## NFS2 (Cysteine desulfurase 1, chloroplastic) in Arabidopsis thaliana [Q93WX6]

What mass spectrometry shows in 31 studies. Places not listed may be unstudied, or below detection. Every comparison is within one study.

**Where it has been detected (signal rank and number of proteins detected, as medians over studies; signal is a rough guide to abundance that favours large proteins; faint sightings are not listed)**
- rosette; rank 1300 of 4000 (2 studies, 840 to 1700)
- seedling; rank 1600 of 4800 (12 studies, middle half 1400 to 2200)
- seedling (Arabidopsis thaliana with Actinacidiphila bryophytorum); rank 1300 of 2400 (1 study)
- leaf; rank 1500 of 3100 (3 studies, 910 to 1500)
- seedling (Arabidopsis thaliana with Actinacidiphila cocklensis); rank 1300 of 2400 (1 study)
- shoot; rank 1800 of 4400 (5 studies, 1300 to 3600)
- whole plant; rank 1900 of 4600 (5 studies, 1600 to 2800)
- seed; rank 3200 of 7800 (1 study)
- leaf epidermis (Arabidopsis thaliana with Fusarium graminearum); rank 2200 of 3600 (1 study)
- root; rank 3700 of 7600 (3 studies, 3500 to 3900)
- cultured cells; rank 3300 of 5100 (2 studies, 2400 to 4100)

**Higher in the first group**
- proUBQ10::sfGFP-MfnG (OMY-producing) vs wild type [roots of 14-day-old Arabidopsis thaliana seedlings grown on MS Gelzan plates]: 2.8× (n=3)
- 24 h white light vs 0 h (etiolated) [whole seedlings of Arabidopsis thaliana Col-0 grown 3 days in the dark]: 1.7× (n=3)
- 72 h white light vs 0 h (etiolated) [whole seedlings of Arabidopsis thaliana Col-0 grown 3 days in the dark]: 2.8× (n=3)
- 96 h white light vs 0 h (etiolated) [whole seedlings of Arabidopsis thaliana Col-0 grown 3 days in the dark]: 2.5× (n=3)

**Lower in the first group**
- carbon starvation vs control with carbon, in atg5 knockout [Arabidopsis thaliana plants]: 1.8× (n=4)
- nitrogen starvation vs control with nitrogen, in atg5 knockout [Arabidopsis thaliana plants]: 1.6× (n=4)
- carbon starvation vs control with carbon, in atg7 knockout [Arabidopsis thaliana plants]: 2.1× (n=4)
- nitrogen starvation vs control with nitrogen, in atg7 knockout [Arabidopsis thaliana plants]: 1.9× (n=4)
- nitrogen starvation vs control with nitrogen, in atg8 nine-gene mutant [Arabidopsis thaliana plants]: 1.9× (n=4)